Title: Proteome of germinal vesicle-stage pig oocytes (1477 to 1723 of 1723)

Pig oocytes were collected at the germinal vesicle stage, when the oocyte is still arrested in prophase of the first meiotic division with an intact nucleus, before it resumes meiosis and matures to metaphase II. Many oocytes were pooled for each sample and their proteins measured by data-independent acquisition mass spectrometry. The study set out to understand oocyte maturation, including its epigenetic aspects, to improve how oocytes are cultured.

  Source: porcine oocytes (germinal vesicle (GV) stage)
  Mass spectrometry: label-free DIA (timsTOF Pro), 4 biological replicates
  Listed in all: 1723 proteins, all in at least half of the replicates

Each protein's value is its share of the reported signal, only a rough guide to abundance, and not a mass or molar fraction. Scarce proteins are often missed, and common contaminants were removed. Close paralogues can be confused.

1477. C10H9orf64, Queuosine salvage protein — 53 ppm
1478. EIF4H, Eukaryotic translation initiation factor 4H — 52 ppm
1479. AMDHD2, N-acetylglucosamine-6-phosphate deacetylase — 52 ppm
1480. A0A480PNJ9, Protein CASC3 — 52 ppm
1481. GPX4, Glutathione peroxidase — 52 ppm
1482. CROCC, Ciliary rootlet coiled-coil, rootletin — 52 ppm
1483. LOC100517166, Transmembrane protein 14C — 52 ppm
1484. IPO7, Importin 7 — 52 ppm
1485. A0A481AW75, Amidophosphoribosyltransferase — 51 ppm
1486. PSMD9, 26S proteasome non-ATPase regulatory subunit 9 — 51 ppm
1487. RPL18A, 60S ribosomal protein L18a — 51 ppm
1488. ACTR3, Actin-related protein 3 — 51 ppm
1489. DDHD2, DDHD domain containing 2 — 50 ppm
1490. MEMO1, Protein MEMO1 — 50 ppm
1491. ITGAV, Integrin, alpha V — 50 ppm
1492. ARMC10, Armadillo repeat containing 10 — 50 ppm
1493. DARS2, Aspartyl-tRNA synthetase 2, mitochondrial — 49 ppm
1494. LTA4H, Leukotriene A(4) hydrolase — 49 ppm
1495. A0A480TMR5, Aldose 1-epimerase — 49 ppm
1496. IMPDH, Inosine-5'-monophosphate dehydrogenase — 49 ppm
1497. A0A480JHS0, Aldo-keto reductase family 1 member C3 isoform 1 — 49 ppm
1498. MYO5C, Myosin VC — 49 ppm
1499. TMED10, Transmembrane emp24 domain-containing protein 10 — 49 ppm
1500. EIF4G2, Eukaryotic translation initiation factor 4 gamma 2 — 48 ppm
1501. FAM114A2, Family with sequence similarity 114 member A2 — 48 ppm
1502. DDRGK1, DDRGK domain-containing protein 1 — 48 ppm
1503. A0A480MCK5, Heterogeneous nuclear ribonucleoprotein F — 48 ppm
1504. CIAPIN1, Anamorsin — 48 ppm
1505. LOC396685, Serpin A3-8 — 48 ppm
1506. PDCD4, Programmed cell death protein 4 — 48 ppm
1507. A0A4X1TWK8, Brain-specific angiogenesis inhibitor 1-associated protein 2-like protein 1 — 47 ppm
1508. SH3GLB2, SH3 domain containing GRB2 like, endophilin B2 — 47 ppm
1509. PYCR2, pyrroline-5-carboxylate reductase — 47 ppm
1510. ARL3, ADP-ribosylation factor-like protein 3 — 46 ppm
1511. GOLM1, Golgi membrane protein 1 — 46 ppm
1512. HSD17B12, Hydroxysteroid 17-beta dehydrogenase 12 — 46 ppm
1513. TRIP12, E3 ubiquitin-protein ligase — 46 ppm
1514. PREP, Prolyl endopeptidase — 46 ppm
1515. A0A4X1V775, Clusterin — 45 ppm
1516. PAICS, AIRC domain-containing protein — 45 ppm
1517. DNPH1, 2'-deoxynucleoside 5'-phosphate N-hydrolase 1 — 45 ppm
1518. PPIG, Peptidylprolyl isomerase G — 45 ppm
1519. ZC3H15, Zinc finger CCCH domain-containing protein 15 — 44 ppm
1520. RTRAF, RNA transcription, translation and transport factor protein — 44 ppm
1521. NRDC, Nardilysin convertase — 44 ppm
1522. A0A480QLZ8, Sugar phosphate phosphatase — 44 ppm
1523. EFTUD2, 116 kDa U5 small nuclear ribonucleoprotein component — 44 ppm
1524. A0A480DPI8, Abscission/NoCut checkpoint regulator isoform 1 — 44 ppm
1525. MAPK14, mitogen-activated protein kinase — 44 ppm
1526. A0A480SM35, Activator of 90 kDa heat shock protein ATPase homolog 1 isoform 1 — 44 ppm
1527. LGALS8, Galectin — 44 ppm
1528. PRPSAP1, Phosphoribosyl pyrophosphate synthetase associated protein 1 — 43 ppm
1529. GPCPD1, glycerophosphocholine phosphodiesterase — 43 ppm
1530. PLS1, Plastin 1 — 43 ppm
1531. A0A4X1VYT5, Ferritin — 42 ppm
1532. HNRNPD, Heteroous nuclear ribonucleoprotein D — 42 ppm
1533. PPP2R2A, Serine/threonine-protein phosphatase 2A 55 kDa regulatory subunit B alpha isoform — 42 ppm
1534. SLC35B1, Solute carrier family 35 member B1 — 42 ppm
1535. PCCB, Propionyl-CoA carboxylase beta chain, mitochondrial — 42 ppm
1536. TXNRD2, thioredoxin-disulfide reductase — 42 ppm
1537. FANCD2, FA complementation group D2 — 41 ppm
1538. WDR18, WD repeat-containing protein 18 — 41 ppm
1539. OXSM, beta-ketoacyl-[acyl-carrier-protein] synthase I — 41 ppm
1540. VPS16, Vacuolar protein sorting-associated protein 16 homolog — 40 ppm
1541. DERA, deoxyribose-phosphate aldolase — 40 ppm
1542. DOP1A, DOP1 leucine zipper like protein A — 40 ppm
1543. CCDC134, Coiled-coil domain containing 134 — 39 ppm
1544. A0A8D1JK48, Folate hydrolase 1 — 39 ppm
1545. DHX30, RNA helicase — 39 ppm
1546. VAPB, Vesicle-associated membrane protein-associated protein B — 39 ppm
1547. TYMS, Thymidylate synthase — 38 ppm
1548. CRLF3, Cytokine receptor like factor 3 — 38 ppm
1549. RNF123, Ring finger protein 123 — 38 ppm
1550. AUP1, AUP1 lipid droplet regulating VLDL assembly factor — 38 ppm
1551. HEXA, Beta-hexosaminidase — 38 ppm
1552. GNE, Glucosamine (UDP-N-acetyl)-2-epimerase/N-acetylmannosamine kinase — 38 ppm
1553. TMBIM6, Bax inhibitor 1 — 38 ppm
1554. A0A480VEK3, Calpain small subunit 1 — 38 ppm
1555. CTBS, Chitobiase — 37 ppm
1556. CASP7, Caspase 7 — 37 ppm
1557. A0A480TED2, Mitochondrial import receptor subunit TOM40 homolog — 37 ppm
1558. RAB9A, RAB9A, member RAS oncogene family — 37 ppm
1559. A0A480W1J4, V-type proton ATPase subunit a — 37 ppm
1560. A0A480JPD4, Mitochondrial fission regulator — 37 ppm
1561. WASHC5, WASH complex subunit 5 — 37 ppm
1562. PRMT1, Protein arginine methyltransferase 1 isoform 2 — 37 ppm
1563. TOM1, Target of myb1 membrane trafficking protein — 37 ppm
1564. TSC1, Tuberous sclerosis 1 — 36 ppm
1565. A0A480F5C4, Secretory carrier-associated membrane protein — 36 ppm
1566. USP47, Ubiquitin carboxyl-terminal hydrolase 47 — 35 ppm
1567. HNRNPH3, Heteroous nuclear ribonucleoprotein H3 — 35 ppm
1568. H3C14, Histone H3 — 35 ppm
1569. EMC1, ER membrane protein complex subunit 1 — 35 ppm
1570. TIMM44, Translocase of inner mitochondrial membrane 44 — 34 ppm
1571. A0A480VIB9, Metalloendopeptidase OMA1, mitochondrial — 34 ppm
1572. IQCB1, IQ motif containing B1 — 34 ppm
1573. A0A4X1SZG6, Aldedh domain-containing protein — 34 ppm
1574. A0A480E4T9, Integrin beta — 34 ppm
1575. ASRGL1, Isoaspartyl peptidase/L-asparaginase — 34 ppm
1576. ABR, Active breakpoint cluster region-related protein — 34 ppm
1577. PDXDC1, Pyridoxal dependent decarboxylase domain containing 1 — 34 ppm
1578. A0A480W0S3, Cap-specific mRNA (nucleoside-2'-O-)-methyltransferase 1 — 33 ppm
1579. NUP160, Nuclear pore complex protein Nup160 — 33 ppm
1580. KYAT3, Kynurenine--oxoglutarate transaminase 3 — 33 ppm
1581. ORC3, Origin recognition complex subunit 3 — 33 ppm
1582. NUP93, Nuclear pore complex protein Nup93 — 32 ppm
1583. TERF2IP, Telomeric repeat-binding factor 2-interacting protein 1 — 32 ppm
1584. A0A4X1T1T0, FGE-sulfatase domain-containing protein — 32 ppm
1585. VPS25, Vacuolar protein-sorting-associated protein 25 — 32 ppm
1586. NUP155, Nucleoporin 155 — 31 ppm
1587. MVK, mevalonate kinase — 31 ppm
1588. MAP2K4, Mitogen-activated protein kinase kinase 4 — 31 ppm
1589. CNOT11, CCR4-NOT transcription complex subunit 11 — 31 ppm
1590. DBT, Dihydrolipoamide acetyltransferase component of pyruvate dehydrogenase complex — 31 ppm
1591. A0A480Y2D2, Aminopeptidase — 31 ppm
1592. EEF1E1, Eukaryotic translation elongation factor 1 epsilon 1 — 31 ppm
1593. ZFPL1, Zinc finger protein-like 1 — 31 ppm
1594. A0A480DGA7, Epsin-3 isoform X1 — 30 ppm
1595. HSPG2, Heparan sulfate proteoglycan 2 — 30 ppm
1596. NUP58, Nucleoporin 58 — 30 ppm
1597. HMBS, hydroxymethylbilane synthase — 30 ppm
1598. UBR1, E3 ubiquitin-protein ligase — 29 ppm
1599. SYVN1, RING-type E3 ubiquitin transferase — 28 ppm
1600. RPA2, Replication protein A2 — 28 ppm
1601. A0A480MTY7, Bifunctional coenzyme A synthase isoform a — 28 ppm
1602. HNRNPC, Heteroous nuclear ribonucleoprotein C — 27 ppm
1603. HACL1, 2-hydroxyacyl-CoA lyase 1 — 27 ppm
1604. ACOX1, Acyl-coenzyme A oxidase — 27 ppm
1605. TBC1D1, TBC1 domain family member 1 — 27 ppm
1606. ARFGAP3, ADP ribosylation factor GTPase activating protein 3 — 27 ppm
1607. USP40, Ubiquitin specific peptidase 40 — 27 ppm
1608. A0A480F1B2, Palmitoyltransferase — 27 ppm
1609. ATP2A3, Calcium-transporting ATPase — 26 ppm
1610. PREPL, Prolyl endopeptidase — 26 ppm
1611. RPLP1, 60S acidic ribosomal protein P1 — 26 ppm
1612. PGM3, Phosphoacetylglucosamine mutase — 26 ppm
1613. FARSA, phenylalanine--tRNA ligase — 26 ppm
1614. POLM, DNA-directed DNA/RNA polymerase mu — 26 ppm
1615. CTNNB1, Catenin beta 1 — 26 ppm
1616. TADA3, Transcriptional adapter 3 — 26 ppm
1617. A0A480M9T9, COMM domain-containing protein 2 — 25 ppm
1618. FDX2, Ferredoxin 2 — 25 ppm
1619. ALDH3A2, Aldehyde dehydrogenase 3 family member A2 — 25 ppm
1620. A0A8D0LVE4, Sep15_SelM domain-containing protein — 25 ppm
1621. RPL37A, Ribosomal protein L37a — 25 ppm
1622. FN3KRP, protein-ribulosamine 3-kinase — 25 ppm
1623. A0A4X1UDY0, BCL domain-containing protein — 25 ppm
1624. TMX4, Thioredoxin related transmembrane protein 4 — 24 ppm
1625. PFKP, ATP-dependent 6-phosphofructokinase — 24 ppm
1626. GPATCH11, G patch domain-containing protein 11 — 24 ppm
1627. GYS1, Glycogen [starch] synthase — 24 ppm
1628. IPO8, Importin 8 — 24 ppm
1629. PICALM, Phosphatidylinositol binding clathrin assembly protein — 23 ppm
1630. Q4VT53, Mitochondrial H+ transporting ATP synthase subunit c isoform 1 — 23 ppm
1631. DEPDC7, DEP domain containing 7 — 23 ppm
1632. LOC100157017, Glyoxylate reductase/hydroxypyruvate reductase — 23 ppm
1633. DTD2, D-aminoacyl-tRNA deacylase — 23 ppm
1634. AP2B1, AP complex subunit beta — 23 ppm
1635. EEF1A2, Elongation factor 1-alpha — 22 ppm
1636. A0A481DKS1, Zinc phosphodiesterase ELAC protein 2 — 22 ppm
1637. TRA2B, Transformer 2 beta homolog — 21 ppm
1638. A0A5G2Q9Q5, Glutathione S-transferase — 21 ppm
1639. EPB41L5, Band 4.1-like protein 5 — 21 ppm
1640. TEX10, Testis expressed 10 — 21 ppm
1641. YBX3, Y-box binding protein 3 — 21 ppm
1642. A0A4X1V1C3, Protein NOXP20 — 20 ppm
1643. A0A480YUH1, UBX domain-containing protein 4 — 20 ppm
1644. RBCK1, RanBP-type and C3HC4-type zinc finger-containing protein 1 — 20 ppm
1645. A0A480MKA2, DCC-interacting protein 13-beta isoform 1 — 20 ppm
1646. DBNL, Drebrin like — 20 ppm
1647. NCOA3, Nuclear receptor coactivator 3 — 20 ppm
1648. PPP4C, Serine/threonine-protein phosphatase — 19 ppm
1649. A0A480JCK3, Kelch-like protein 25 — 19 ppm
1650. A0A480XMB9, vesicle-fusing ATPase — 19 ppm
1651. CASTOR2, Cytosolic arginine sensor for mTORC1 subunit 2 — 19 ppm
1652. HECTD1, E3 ubiquitin-protein ligase — 19 ppm
1653. CTTN, Cortactin — 19 ppm
1654. KIF4A, Kinesin family member 4A — 19 ppm
1655. PSMD13, 26S proteasome non-ATPase regulatory subunit 13 — 19 ppm
1656. NUP107, Nuclear pore complex protein — 19 ppm
1657. WDR59, WD repeat domain 59 — 19 ppm
1658. A0A480PLR1, EF-hand domain-containing protein D2 — 18 ppm
1659. SUCLA2, Succinate--CoA ligase — 18 ppm
1660. AIMP2, Aminoacyl tRNA synthase complex-interacting multifunctional protein 2 — 18 ppm
1661. A0A4X1T8D3, NACHT, LRR and PYD domains-containing protein 8 — 18 ppm
1662. MPI, Mannose-6-phosphate isomerase — 18 ppm
1663. MADD, MAP kinase-activating death domain protein — 18 ppm
1664. MCM7, DNA replication licensing factor MCM7 — 18 ppm
1665. NFXL1, Nuclear transcription factor, X-box binding like 1 — 17 ppm
1666. HSF4, Heat shock transcription factor 4 — 17 ppm
1667. FIP1L1, Pre-mRNA 3'-end-processing factor FIP1 — 17 ppm
1668. UHRF2, RING-type E3 ubiquitin transferase — 17 ppm
1669. HK1, hexokinase — 17 ppm
1670. NDUFAF4, NADH dehydrogenase [ubiquinone] 1 alpha subcomplex assembly factor 4 — 17 ppm
1671. ETF1, Eukaryotic peptide chain release factor subunit 1 — 16 ppm
1672. NUBP2, Cytosolic Fe-S cluster assembly factor NUBP2 — 16 ppm
1673. MARS2, Methionine--tRNA ligase, mitochondrial — 16 ppm
1674. ATP6V1G1, V-type proton ATPase subunit G — 16 ppm
1675. TPP2, Tripeptidyl-peptidase 2 — 16 ppm
1676. PPP2R1B, Serine/threonine-protein phosphatase 2A 65 kDa regulatory subunit A beta isoform — 15 ppm
1677. RCBTB1, RCC1 and BTB domain containing protein 1 — 15 ppm
1678. STRN, Striatin — 15 ppm
1679. UBE2D1, Ubiquitin-conjugating enzyme E2D 1 — 15 ppm
1680. MYL6B, Myosin light chain 6B — 15 ppm
1681. TTC37, Superkiller complex protein 3 — 15 ppm
1682. A0A480TFS1, Glutamine amidotransferase-like class 1 domain-containing protein 1 isoform 1 — 15 ppm
1683. MAD2L1, Mitotic arrest deficient 2 like 1 — 14 ppm
1684. SMC2, Structural maintenance of chromosomes 2 — 14 ppm
1685. SRP72, Signal recognition particle subunit SRP72 — 13 ppm
1686. RARS2, arginine--tRNA ligase — 13 ppm
1687. KLC1, Kinesin light chain — 13 ppm
1688. A0A480HRI7, Metalloendopeptidase — 13 ppm
1689. MIA2, SH3 domain-containing protein — 13 ppm
1690. EIF2B4, Eukaryotic translation initiation factor 2B subunit delta — 12 ppm
1691. PDCL3, Phosducin like 3 — 12 ppm
1692. SCAMP2, Secretory carrier-associated membrane protein — 12 ppm
1693. A0A480N4J3, vesicle-fusing ATPase — 12 ppm
1694. GLRX5, Glutaredoxin 5 — 11 ppm
1695. RAB3IP, RAB3A interacting protein — 11 ppm
1696. EIF3H, Eukaryotic translation initiation factor 3 subunit H — 11 ppm
1697. IST1, IST1 homolog — 11 ppm
1698. RPH3AL, Rabphilin 3A like (without C2 domains) — 10 ppm
1699. UBXN6, UBX domain protein 6 — 10 ppm
1700. ANGEL2, Angel homolog 2 — 9.7 ppm
1701. NIPSNAP1, Nipsnap homolog 1 — 8.9 ppm
1702. CAMLG, Guided entry of tail-anchored proteins factor — 8.9 ppm
1703. NRBP1, Nuclear receptor binding protein 1 — 8.7 ppm
1704. NUMA1, Nuclear mitotic apparatus protein 1 — 8.3 ppm
1705. LOC110257936, Hflx-type G domain-containing protein — 7.7 ppm
1706. RPL10A, Ribosomal protein — 7.6 ppm
1707. CARHSP1, Calcium regulated heat stable protein 1 — 7.2 ppm
1708. NGLY1, Peptide-N(4)-(N-acetyl-beta-glucosaminyl)asparagine amidase — 6.9 ppm
1709. VBP1, VHL binding protein 1 — 6.8 ppm
1710. DPY30, Dpy-30 histone methyltransferase complex regulatory subunit — 6.5 ppm
1711. SUPT5H, Transcription elongation factor SPT5 — 6.5 ppm
1712. CHD1L, Chromodomain helicase DNA binding protein 1 like — 6.4 ppm
1713. CLEC3B, C-type lectin domain family 3 member B — 6.4 ppm
1714. PRKAB1, 5'-AMP-activated protein kinase subunit beta-1 — 6 ppm
1715. A0A480H9U2, CDK5 regulatory subunit-associated protein 3 — 6 ppm
1716. GDPGP1, GDP-D-glucose phosphorylase 1 — 5.9 ppm
1717. GJA1, Gap junction protein — 5.7 ppm
1718. GXYLT1, Glucoside xylosyltransferase 1 — 5.2 ppm
1719. GUSB, Beta-glucuronidase — 5.1 ppm
1720. GEMIN8, Gem nuclear organelle associated protein 8 — 3.8 ppm
1721. A0A480MHZ1, Anaphase-promoting complex subunit 5 isoform a — 2.5 ppm
1722. BLOC1S5, Biogenesis of lysosome-related organelles complex 1 subunit 5 — 2.3 ppm
1723. KIF5B, Kinesin-like protein — 2.2 ppm